## E7EQ34 – Golgi SNAP receptor complex member 2, Homo sapiens

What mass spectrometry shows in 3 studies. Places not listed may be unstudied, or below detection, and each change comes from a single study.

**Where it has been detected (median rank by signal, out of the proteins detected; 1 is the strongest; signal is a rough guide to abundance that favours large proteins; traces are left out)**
* IMR-90 cells  #1900 of 7500 (1 study)
* osteoblasts  #3800 of 7100 (1 study)
* MEL202 R625G-DEG cells  #4300 of 7900 (1 study)
* bone marrow mesenchymal stem cells  #4100 of 7100 (1 study)
* osteosarcoma cells  #4700 of 7100 (1 study)
* giant cell tumor of bone cells  #4700 of 7000 (1 study)

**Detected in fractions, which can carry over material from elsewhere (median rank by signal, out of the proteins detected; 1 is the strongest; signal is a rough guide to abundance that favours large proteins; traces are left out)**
* IMR-90 cells, soluble fraction  #1700 of 7100 (1 study)